**CNAG_01823 – Inositol-1-monophosphatase in Cryptococcus neoformans**

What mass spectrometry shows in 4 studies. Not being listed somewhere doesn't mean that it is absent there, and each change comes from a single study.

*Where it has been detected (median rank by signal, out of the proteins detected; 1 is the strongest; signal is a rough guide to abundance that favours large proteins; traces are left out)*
• cultured cells [#900 of 2700 (3 studies, 870 to 1300)]

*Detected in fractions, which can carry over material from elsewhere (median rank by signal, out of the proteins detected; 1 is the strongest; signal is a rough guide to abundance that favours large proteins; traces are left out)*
• cultured cells, cytoplasm [#220 of 820 (1 study)]

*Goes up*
• Cryptococcus neoformans KN99 cells; DMEM at 37°C and 5% CO2 vs YPD at 30°C, wild type: 2.7× (n=4)